## VC_A0657 (Glycerol-3-phosphate dehydrogenase), Vibrio cholerae

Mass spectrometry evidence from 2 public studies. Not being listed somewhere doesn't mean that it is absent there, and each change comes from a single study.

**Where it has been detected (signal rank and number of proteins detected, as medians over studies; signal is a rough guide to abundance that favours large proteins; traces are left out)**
  cultured cells  #180 of 2200 (1 study)

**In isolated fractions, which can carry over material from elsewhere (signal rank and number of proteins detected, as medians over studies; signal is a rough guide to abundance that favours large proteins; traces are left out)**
  cultured cells, membranes  #83 of 1700 (1 study)

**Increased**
  luxO and hapR double knockout vs luxO knockout [Vibrio cholerae cells]: 1.5x (n=4)

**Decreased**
  rpoN knockout vs wild type [Vibrio cholerae cells]: 2.3x (n=4)
  luxO knockout vs wild type [Vibrio cholerae cells]: 1.5x (n=4)